bioB Biotin synthase, Staphylococcus aureus

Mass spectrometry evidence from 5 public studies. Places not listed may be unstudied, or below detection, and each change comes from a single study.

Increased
A549 cell infection environment vs TSB medium — ciprofloxacin-sensitive Staphylococcus aureus (strain NCTC 8325 background) — 1.5× (n=3)
monensin-resistant mutant 2 vs susceptible parent strain — Staphylococcus aureus USA300 JE2 strains grown in Mueller-Hinton broth — 1.5× (n=2)
monensin-resistant mutant 4 vs susceptible parent strain — Staphylococcus aureus USA300 JE2 strains grown in Mueller-Hinton broth — 1.9× (n=2)
6 µM L15 (5 h) vs DMSO — Staphylococcus aureus USA300 Lac (JE2) cells — 5× (n=4)
16 h vs 3 h of growth — cells of Staphylococcus aureus USA300 LAC grown in TSB — 38× (n=4)

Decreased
stp deletion vs wild type — Staphylococcus aureus cultures exposed to acidic DMEM — 1.8× (n=4)
pknB deletion vs wild type — Staphylococcus aureus cultures exposed to acidic DMEM — quantified only in wild type (n=4)
ciprofloxacin-resistant vs ciprofloxacin-sensitive strain, both in TSB medium — ciprofloxacin-resistant Staphylococcus aureus (strain NCTC 8325 background) vs ciprofloxacin-sensitive Staphylococcus aureus (strain NCTC 8325 background) — 1.9× (n=3)
6 h vs 3 h of growth — cells of Staphylococcus aureus USA300 LAC grown in TSB — 1.8× (n=4)